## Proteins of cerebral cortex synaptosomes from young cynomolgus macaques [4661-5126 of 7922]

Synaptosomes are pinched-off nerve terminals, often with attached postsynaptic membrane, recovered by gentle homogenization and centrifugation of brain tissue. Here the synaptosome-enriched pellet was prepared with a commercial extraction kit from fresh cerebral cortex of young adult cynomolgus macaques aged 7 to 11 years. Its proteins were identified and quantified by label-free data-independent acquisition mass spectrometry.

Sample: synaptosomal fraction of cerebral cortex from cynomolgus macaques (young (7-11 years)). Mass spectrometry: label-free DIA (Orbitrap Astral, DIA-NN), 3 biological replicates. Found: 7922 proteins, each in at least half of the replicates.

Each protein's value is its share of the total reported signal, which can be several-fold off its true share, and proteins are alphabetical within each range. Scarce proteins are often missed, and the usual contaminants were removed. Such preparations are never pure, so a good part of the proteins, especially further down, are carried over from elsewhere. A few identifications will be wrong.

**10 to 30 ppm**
gene_name,description
A0A2K5TUL5,Homeobox protein cut-like
A0A2K5VNI8,Astrotactin-2
A0A2K5WWD4,Carbohydrate deacetylase
A0A2K5X8J8,UEV domain-containing protein
A0A7N9CTA3,superoxide dismutase
A0A7N9DAW9,COX assembly mitochondrial protein
A0A7N9ID55,Uncharacterized protein
A0A7N9ID62,Ig-like domain-containing protein
ACOX2,Acyl-coenzyme A oxidase
AKAP11,A-kinase anchoring protein 11
ANKRD34B,Ankyrin repeat domain 34B
BCKDK,Protein-serine/threonine kinase
C11orf58,Small acidic protein
CA8,Carbonic anhydrase 8
CBX8,Chromobox 8
CCDC28B,Coiled-coil domain containing 28B
CHD1,DNA helicase
CIP2A,Cellular inhibitor of PP2A
CLSTN2,Calsyntenin 2
CMIP,C-Maf inducing protein
CRPPA,D-ribitol-5-phosphate cytidylyltransferase
CRYBG3,Crystallin beta-gamma domain containing 3
DDN,Dendrin
DHX35,RNA helicase
DICER1,Endoribonuclease Dicer
DPH5,diphthine methyl ester synthase
DVL3,Dishevelled segment polarity protein 3
ECPAS,Ecm29 proteasome adaptor and scaffold
EFNA3,Ephrin A3
EPS8,Epidermal growth factor receptor pathway substrate 8
FBXO3,F-box protein 3
FCMR,Fc mu receptor
FEN1,Flap endonuclease 1
FGD4,"FYVE, RhoGEF and PH domain containing 4"
FOXK2,Forkhead box K2
G7P9V7,Apoptosis regulator Bcl-2 family BH4 domain-containing protein
GFPT1,glutamine--fructose-6-phosphate transaminase (isomerizing)
GNG13,Guanine nucleotide-binding protein subunit gamma
GPC4,Glypican 4
GRAMD1A,GRAM domain containing 1A
GTF2F1,Transcription initiation factor IIF subunit alpha
HCN3,Hyperpolarization activated cyclic nucleotide gated potassium channel 3
HERC1,HECT and RLD domain containing E3 ubiquitin protein ligase family member 1
ITGAL,Integrin subunit alpha L
KCNB2,Potassium voltage-gated channel subfamily B member 2
KCTD2,Potassium channel tetramerization domain containing 2
KCTD5,Potassium channel tetramerization domain containing 5
KRIT1,KRIT1 ankyrin repeat containing
LAMB2,Laminin subunit beta 2
MALSU1,Mitochondrial assembly of ribosomal large subunit 1
MAP2K7,mitogen-activated protein kinase kinase
MAP4K4,non-specific serine/threonine protein kinase
MCF2L,MCF.2 cell line derived transforming sequence like
MOGS,Mannosyl-oligosaccharide glucosidase
MTFMT,"Methionyl-tRNA formyltransferase, mitochondrial"
MYCBP2,RCR-type E3 ubiquitin transferase
NAA80,"Macaca fascicularis brain cDNA clone: QorA-12770, similar to human putative tumor suppressor (FUS2), mRNA, RefSeq: NM_012191.2"
NBAS,NBAS subunit of NRZ tethering complex
NDUFB1,NADH dehydrogenase [ubiquinone] 1 beta subcomplex subunit 1
NEB,Nebulin
NEK9,non-specific serine/threonine protein kinase
NES,Nestin
NRP1,Neuropilin
NUBP1,Cytosolic Fe-S cluster assembly factor NUBP1
NUP35,Nucleoporin NUP53
NUP50,Nucleoporin 50
NUP98,Nuclear pore complex protein Nup98-Nup96
PCBP3,Poly(rC) binding protein 3
PCNX3,Pecanex-like protein
PDXDC1,Pyridoxal dependent decarboxylase domain containing 1
PDZK1,PDZ domain containing 1
PEX6,Peroxisomal ATPase PEX6
PHF5A,PHD finger protein 5A
PHLDA1,Pleckstrin homology like domain family A member 1
PHOSPHO1,Phosphoethanolamine/phosphocholine phosphatase 1
PML,PML nuclear body scaffold
PPM1K,Protein phosphatase Mn(2+)-dependent 1K
PPP1R8,Protein phosphatase 1 regulatory subunit 8
PRKAA2,5'-AMP-activated protein kinase catalytic subunit alpha-2
PRPF4,Pre-mRNA processing factor 4
PSMG3,Proteasome assembly chaperone 3
PTPRU,protein-tyrosine-phosphatase
RASGRF1,Ras protein specific guanine nucleotide releasing factor 1
RNF34,E3 ubiquitin-protein ligase RNF34
ROBO1,Roundabout guidance receptor 1
RTF1,"RTF1 homolog, Paf1/RNA polymerase II complex component"
RWDD1,RWD domain containing 1
SARDH,Sarcosine dehydrogenase
SARM1,NAD(+) hydrolase SARM1
SEC61A1,Protein transport protein Sec61 subunit alpha isoform 1
SERPINB6,Serpin B6
SERPING1,Serpin family G member 1
SLC13A5,Solute carrier family 13 member 5
SLC25A14,Solute carrier family 25 member 14
SLC6A2,Transporter
SLITRK4,SLIT and NTRK like family member 4
SMDT1,"Essential MCU regulator, mitochondrial"
SMG6,Telomerase-binding protein EST1A
SMN1,Survival motor neuron protein
SPAG7,Sperm-associated antigen 7
SPOCK1,"SPARC (osteonectin), cwcv and kazal like domains proteoglycan 1"
SPPL2B,Signal peptide peptidase like 2B
SPTLC1,Serine palmitoyltransferase 1
SQSTM1,Sequestosome 1
STK4,Serine/threonine-protein kinase 4
TANK,TRAF family member associated NFKB activator
TARBP2,RISC-loading complex subunit TARBP2
TARS3,threonine--tRNA ligase
TBC1D9,TBC1 domain family member 9
TIMM50,Mitochondrial import inner membrane translocase subunit TIM50
TMEM169,Transmembrane protein 169
TSTD1,Thiosulfate sulfurtransferase like domain containing 1
TYMP,Thymidine phosphorylase
UBL3,Ubiquitin like 3
UNC13C,Unc-13 homolog C
USP20,Ubiquitin carboxyl-terminal hydrolase
WDR45B,WD repeat domain phosphoinositide-interacting protein 3
WRNIP1,WRN helicase interacting protein 1
ZNRF2,RING-type E3 ubiquitin transferase

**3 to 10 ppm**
gene_name,protein
A0A2K5TNH1,Uncharacterized protein
A0A2K5U2M3,BICD cargo adaptor 2
A0A2K5U8U9,Spatacsin C-terminal domain-containing protein
A0A2K5U9M2,Inositol hexakisphosphate and diphosphoinositol-pentakisphosphate kinase
A0A2K5UEH3,Uncharacterized protein
A0A2K5UKB0,Proteasome subunit alpha type
A0A2K5UMF7,"Actin, cytoplasmic 1"
A0A2K5URQ9,Dishevelled binding antagonist of beta catenin 3
A0A2K5VQR3,KxDL motif-containing protein 1
A0A2K5W4D2,BTB domain-containing protein
A0A2K5W6D8,Receptor-type tyrosine-protein phosphatase F
A0A2K5WQY6,Small ribosomal subunit protein uS14
A0A2K5WUM3,Transcription factor 25
A0A2K5WXG5,Beta-glucuronidase
A0A2K5WYI4,PBX homeobox interacting protein 1
A0A7N9CEY4,J domain-containing protein
A0A7N9CFS6,Ig-like domain-containing protein
A0A7N9CMW8,Protein CCSMST1
A0A7N9CVV4,N-acetylaspartate synthetase
A0A7N9D0K1,BET1-like protein
A0A7N9D3Q7,Calponin-homology (CH) domain-containing protein
A0A7N9DAH3,AP complex subunit sigma
A0A7N9DCU1,RRM domain-containing protein
A0A7N9DGU8,Mitogen-activated protein kinase 8 interacting protein 2
A0A7N9IA23,Rho-GAP domain-containing protein
AASS,Aminoadipate-semialdehyde synthase
ABCA3,ATP binding cassette subfamily A member 3
ABCB9,ATP binding cassette subfamily B member 9
ADAM17,ADAM metallopeptidase domain 17
AGMAT,Agmatinase
ALG11,"GDP-Man:Man(3)GlcNAc(2)-PP-Dol alpha-1,2-mannosyltransferase"
ALG13,UDP-N-acetylglucosamine transferase subunit ALG13
ALG5,dolichyl-phosphate beta-glucosyltransferase
ALKBH7,AlkB homolog 7
AMFR,Autocrine motility factor receptor
AMZ2,Archaemetzincin-2
ANAPC1,Anaphase promoting complex subunit 1
ANOS1,Anosmin 1
AP1S2,AP complex subunit sigma
AP4M1,AP-4 complex subunit mu-1
ARFRP1,ADP-ribosylation factor-related protein 1
ARHGAP17,Rho GTPase activating protein 17
ARHGAP31,Rho GTPase activating protein 31
ARHGEF1,Rho guanine nucleotide exchange factor 1
ARL8B,ADP-ribosylation factor-like protein 8B
ARMH3,Armadillo like helical domain containing 3
AS3MT,Arsenite methyltransferase
ATL2,Atlastin-2
B3GLCT,Beta 3-glucosyltransferase
BIN2,Bridging integrator 2
BTBD9,BTB/POZ domain-containing protein 9
BTD,Biotinidase
BTN2A1,Butyrophilin subfamily 2 member A1
C11orf96,Chromosome 11 open reading frame 96
C12orf4,Chromosome 12 open reading frame 4
C2orf49,Ashwin
CA11,Carbonic anhydrase-related protein 11
CASP6,Caspase-6
CBX5,Chromobox 5
CCDC149,Coiled-coil domain containing 149
CCN2,CCN family member 2
CCP110,Centriolar coiled-coil protein 110
CCSER2,Coiled-coil serine rich protein 2
CD109,CD109 molecule
CD63,Tetraspanin
CDC23,Cell division cycle 23
CEP68,Centrosomal protein 68
CEPT1,Choline/ethanolaminephosphotransferase 1
CFAP36,Cilia- and flagella-associated protein 36
CFAP410,Cilia and flagella associated protein 410
CGGBP1,CGG triplet repeat binding protein 1
CHAMP1,Chromosome alignment maintaining phosphoprotein 1
CHERP,Calcium homeostasis endoplasmic reticulum protein
CHN1,Chimaerin
CHPT1,Cholinephosphotransferase 1
CIAO1,Probable cytosolic iron-sulfur protein assembly protein CIAO1
CIBAR1,CBY1 interacting BAR domain containing 1
CLEC16A,C-type lectin domain containing 16A
CLIP4,CAP-Gly domain containing linker protein family member 4
COG2,Conserved oligomeric Golgi complex subunit 2
COG6,Conserved oligomeric Golgi complex subunit 6
COL4A2,Collagen type IV alpha 2 chain
COMMD1,Copper metabolism domain containing 1
COMMD2,COMM domain containing 2
COMMD8,COMM domain containing 8
COX2,Cytochrome c oxidase subunit 2
CPNE8,Copine 8
CSDC2,Cold shock domain containing C2
CSRP2,Cysteine and glycine-rich protein 2
CSTF2,Cleavage stimulation factor subunit 2
CUEDC2,CUE domain containing 2
CYBC1,Essential for reactive oxygen species protein
CYTH1,Cytohesin 1
DCAF8,DDB1 and CUL4 associated factor 8
DCP1B,5'-(N(7)-methylguanosine 5'-triphospho)-[mRNA] hydrolase
DDX28,Probable ATP-dependent RNA helicase DDX28
DENND4A,DENN domain containing 4A
DEPDC5,"DEP domain containing 5, GATOR1 subcomplex subunit"
DHX15,RNA helicase
DNAJC15,DnaJ heat shock protein family (Hsp40) member C15
DNAJC4,DnaJ heat shock protein family (Hsp40) member C4
DNAL1,Dynein axonemal light chain 1
DOCK1,Dedicator of cytokinesis 1
DOCK10,Dedicator of cytokinesis 10
DPP9,dipeptidyl-peptidase IV
DRG1,Developmentally regulated GTP binding protein 1
EFEMP1,EGF-containing fibulin-like extracellular matrix protein 1
EGM_08353,Large ribosomal subunit protein eL21
EIF2D,Eukaryotic translation initiation factor 2D
EIF5B,Eukaryotic translation initiation factor 5B
ELAC2,Zinc phosphodiesterase ELAC protein 2
ELMO2,Engulfment and cell motility 2
EMC9,ER membrane protein complex subunit 9
EMILIN3,Elastin microfibril interfacer 3
ENTPD3,Ectonucleoside triphosphate diphosphohydrolase 3
EPG5,Ectopic P-granules 5 autophagy tethering factor
FADS1,Fatty acid desaturase 1
FCHO1,FCH and mu domain containing endocytic adaptor 1
FERMT3,FERM domain containing kindlin 3
FGB,Fibrinogen beta chain
FGGY,FGGY carbohydrate kinase domain containing
FHL3,Four and a half LIM domains 3
FIG4,FIG4 phosphoinositide 5-phosphatase
FLRT3,Fibronectin leucine rich transmembrane protein 3
FLT1,receptor protein-tyrosine kinase
FREM3,FRAS1 related extracellular matrix 3
FRS2,Fibroblast growth factor receptor substrate 2
FRZB,Secreted frizzled-related protein 3
FYB1,FYN binding protein 1
G7P6M1,RWD domain-containing protein
G7PWB8,Proteasome assembly chaperone 2
GABRG1,Gamma-aminobutyric acid type A receptor subunit gamma1
GBE1,"1,4-alpha-glucan branching enzyme"
GBF1,Golgi brefeldin A resistant guanine nucleotide exchange factor 1
GCN1,GCN1 activator of EIF2AK4
GDAP2,Ganglioside-induced differentiation-associated protein 2
GDPGP1,GDP-D-glucose phosphorylase 1
GLA,Alpha-galactosidase
GNPTG,N-acetylglucosamine-1-phosphate transferase subunit gamma
GOLGA1,Golgin A1
GOLPH3L,Golgi phosphoprotein 3 like
GON7,GON7 subunit of KEOPS complex
GORAB,RAB6-interacting golgin
GOSR2,Golgi SNAP receptor complex member 2
GRB10,Growth factor receptor bound protein 10
GRM8,Glutamate metabotropic receptor 8
GTPBP1,GTP-binding protein 1
GUF1,GTP binding elongation factor GUF1
HLCS,Holocarboxylase synthetase
HMG20A,High mobility group protein 20A
HNRNPLL,Heterogeneous nuclear ribonucleoprotein L like
I7GII2,"Macaca fascicularis brain cDNA clone: QflA-20085, similar to human hypothetical protein MGC17943 (MGC17943), mRNA, RefSeq: NM_152261.1"
IER3IP1,Immediate early response 3-interacting protein 1
IL1RAP,Interleukin 1 receptor accessory protein
ILKAP,ILK associated serine/threonine phosphatase
IRF2BP1,Interferon regulatory factor 2 binding protein 1
IRF5,Interferon regulatory factor 5
ITCH,E3 ubiquitin-protein ligase
ITGA5,Integrin subunit alpha 5
ITIH3,Inter-alpha-trypsin inhibitor heavy chain H3
ITPKB,Kinase
IVNS1ABP,Influenza virus NS1A binding protein
JAK1,Tyrosine-protein kinase
JAKMIP3,Janus kinase and microtubule interacting protein 3
KCNK1,Potassium channel subfamily K member
KCTD3,Potassium channel tetramerization domain containing 3
KIDINS220,Kinase D interacting substrate 220
KIT,Mast/stem cell growth factor receptor
KSR2,Kinase suppressor of ras 2
LARP6,"La ribonucleoprotein 6, translational regulator"
LIPA,Lysosomal acid lipase/cholesteryl ester hydrolase
LIPT2,"Octanoyl-[acyl-carrier-protein]:protein N-octanoyltransferase LIPT2, mitochondrial"
LMO4,LIM domain only 4
LPGAT1,Lysophosphatidylglycerol acyltransferase 1
LPIN1,phosphatidate phosphatase
LRP8,LDL receptor related protein 8
LRRTM3,Leucine-rich repeat transmembrane neuronal protein 3
MAFG,Transcription factor MafG
MAN2C1,alpha-mannosidase
MAP2K5,mitogen-activated protein kinase kinase
MAP3K3,Mitogen-activated protein kinase kinase kinase 3
MAP4K2,Mitogen-activated protein kinase kinase kinase kinase
MAPK12,Mitogen-activated protein kinase 12
MARCHF5,E3 ubiquitin-protein ligase MARCHF5
MATK,Tyrosine-protein kinase
MCM3AP,Minichromosome maintenance complex component 3 associated protein
MEF2D,Myocyte enhancer factor 2D
MIEF1,Mitochondrial elongation factor 1
MIGA1,Mitoguardin 1
MMGT1,Membrane magnesium transporter
MOCS3,Adenylyltransferase and sulfurtransferase MOCS3
MON1A,Vacuolar fusion protein MON1 homolog A
MON1B,Vacuolar fusion protein MON1 homolog B
MRPS9,Mitochondrial ribosomal protein S9
MYO1B,Myosin IB
MYO6,Unconventional myosin-VI
N4BP1,NEDD4-binding protein 1
NAA35,"N-alpha-acetyltransferase 35, NatC auxiliary subunit"
NCOA1,Nuclear receptor coactivator
NCOA5,Nuclear receptor coactivator 5
NETO1,Neuropilin and tolloid like 1
NETO2,Neuropilin and tolloid like 2
NHS,NHS actin remodeling regulator
NHSL1,NHS like 1
NIBAN2,Niban apoptosis regulator 2
NINJ2,Ninjurin 2
NOTCH2,Notch receptor 2
NSG2,Neuronal vesicle trafficking associated 2
NTAN1,N-terminal asparagine amidase
NUDT18,Nudix hydrolase 18
NUP88,Nucleoporin 88
NWD2,NACHT and WD repeat domain containing 2
OLFML3,"Macaca fascicularis brain cDNA clone: QorA-13911, similar to human HNOEL-iso protein (HNOEL-iso), mRNA, RefSeq: NM_020190.1"
OSBPL10,Oxysterol-binding protein
OTUD7B,ubiquitinyl hydrolase 1
OXNAD1,Oxidoreductase NAD-binding domain-containing protein 1
P2RY1,P2Y purinoceptor 1
PAPLN,"Papilin, proteoglycan like sulfated glycoprotein"
PARD6A,Par-6 family cell polarity regulator alpha
PARD6B,Par-6 family cell polarity regulator beta
PDE4A,Phosphodiesterase
PDLIM2,PDZ and LIM domain protein 2
PEG10,Paternally expressed 10
PGGT1B,Geranylgeranyl transferase type-1 subunit beta
PHACTR3,Phosphatase and actin regulator
PHF1,PHD finger protein 1
PHYKPL,5-phosphohydroxy-L-lysine phospho-lyase
PIGK,GPI-anchor transamidase
PIK3C2A,Phosphatidylinositol-4-phosphate 3-kinase catalytic subunit type 2 alpha
PLCH2,Phosphoinositide phospholipase C
PNOC,Prepronociceptin
POLRMT,DNA-directed RNA polymerase
PORCN,Protein-serine O-palmitoleoyltransferase porcupine
PPP1R3E,Protein phosphatase 1 regulatory subunit 3E
PRKCI,Protein kinase C iota type
PSME3IP1,Proteasome activator subunit 3 interacting protein 1
PTK7,Protein tyrosine kinase 7 (inactive)
PTPRC,protein-tyrosine-phosphatase
QSOX1,Sulfhydryl oxidase
RAB37,"RAB37, member RAS oncogene family"
RAB3IP,RAB3A interacting protein
RAD21,RAD21 cohesin complex component
RANBP10,RAN binding protein 10
RANGRF,RAN guanine nucleotide release factor
RBBP7,Histone-binding protein RBBP7
RBCK1,RanBP-type and C3HC4-type zinc finger-containing protein 1
RBM10,RNA binding motif protein 10
RBM17,Splicing factor 45
RBM22,Pre-mRNA-splicing factor RBM22
RBM39,RRM domain-containing protein
RBP4,Retinol-binding protein
RELN,Reelin
RFX5,Regulatory factor X5
RHCG,Ammonium transporter Rh type C
RIPOR1,RHO family interacting cell polarization regulator 1
RNF112,Ring finger protein 112
RNF31,RBR-type E3 ubiquitin transferase
RNLS,"Renalase, FAD dependent amine oxidase"
RRM2B,Ribonucleoside-diphosphate reductase subunit M2 B
RUSC1,RUN and SH3 domain containing 1
SAMD12,Sterile alpha motif domain containing 12
SCARB1,Scavenger receptor class B member 1
SCGN,Secretagogin
SEMA4C,Semaphorin 4C
SEMA6B,Semaphorin 6B
SEPSECS,O-phosphoseryl-tRNA(Sec) selenium transferase
SETDB1,SET domain bifurcated histone lysine methyltransferase 1
SH2D3C,SH2 domain containing 3C
SH3BP1,SH3 domain binding protein 1
SH3RF1,E3 ubiquitin-protein ligase SH3RF1
SH3RF3,RING-type E3 ubiquitin transferase
SLC12A6,Solute carrier family 12 member 6
SLC13A3,Solute carrier family 13 member 3
SLC17A8,Solute carrier family 17 member 8
SLC1A6,Amino acid transporter
SLC24A4,Solute carrier family 24 member 4
SLC33A1,Acetyl-coenzyme A transporter 1
SLC8A3,Solute carrier family 8 member A3
SMAD4,Mothers against decapentaplegic homolog
SMOC1,SPARC related modular calcium binding 1
SNX16,Sorting nexin 16
SOX9,Transcription factor SOX-9
SPINT2,"Serine peptidase inhibitor, Kunitz type 2"
SPRY2,Protein sprouty homolog 2
SRXN1,Sulfiredoxin
SSRP1,FACT complex subunit SSRP1
SSX2IP,SSX family member 2 interacting protein
STARD5,START domain-containing protein 5
STK11IP,Serine/threonine-protein kinase 11-interacting protein
STMN3,Stathmin-3
STRIP2,Striatin interacting protein 2
STX17,Syntaxin 17
SYT13,Synaptotagmin 13
SYTL5,Synaptotagmin like 5
TAMALIN,Trafficking regulator and scaffold protein tamalin
TBC1D7,TBC1 domain family member 7
THEMIS,Thymocyte selection associated
THNSL2,Threonine synthase-like 2
THOC3,THO complex subunit 3
TIAM1,TIAM Rac1 associated GEF 1
TIMM23,Mitochondrial import inner membrane translocase subunit TIM23
TINAGL1,Tubulointerstitial nephritis antigen like 1
TJAP1,Tight junction associated protein 1
TMEM130,Transmembrane protein 130
TMEM177,Transmembrane protein 177
TMEM198,Transmembrane protein 198
TMEM230,Transmembrane protein 230
TMEM248,Transmembrane protein 248
TOGARAM1,TOG array regulator of axonemal microtubules 1
TOP2B,DNA topoisomerase 2
TRAFD1,TRAF-type zinc finger domain-containing protein 1
TRAK2,Trafficking kinesin protein 2
TRAPPC11,Trafficking protein particle complex subunit 11
TSPAN5,Tetraspanin
TTBK2,Tau tubulin kinase 2
TTC9C,Tetratricopeptide repeat protein 9C
TTYH1,Protein tweety homolog
TUBGCP3,Tubulin gamma complex associated protein 3
TYRO3,Tyrosine-protein kinase receptor TYRO3
UBE2G1,Ubiquitin-conjugating enzyme E2 G1
UBE3B,Ubiquitin protein ligase E3B
UBE3C,HECT-type E3 ubiquitin transferase
UBE4B,Ubiquitin conjugation factor E4
UBTF,Upstream binding transcription factor
UGCG,ceramide glucosyltransferase
UMAD1,UBAP1-MVB12-associated (UMA) domain containing 1
USP13,Ubiquitin carboxyl-terminal hydrolase
USP24,Ubiquitin specific peptidase 24
VMO1,Vitelline membrane outer layer 1 homolog
VPS9D1,VPS9 domain containing 1
VWC2,von Willebrand factor C domain containing 2
WDR11,WD repeat domain 11
WLS,Wnt ligand secretion mediator
WWOX,WW domain-containing oxidoreductase
WWP2,E3 ubiquitin-protein ligase
XK,XK-related protein
XKR7,XK-related protein
YIPF6,Protein YIPF
YLPM1,YLP motif containing 1
ZC3H12B,Zinc finger CCCH-type containing 12B
ZC3H15,Zinc finger CCCH domain-containing protein 15
ZC3H7A,Zinc finger CCCH-type containing 7A
ZFAND2B,Zinc finger AN1-type containing 2B
ZFYVE16,Zinc finger FYVE-type containing 16
ZFYVE26,Zinc finger FYVE domain-containing protein 26
ZMAT2,Zinc finger matrin-type 2
ZNF622,Zinc finger protein 622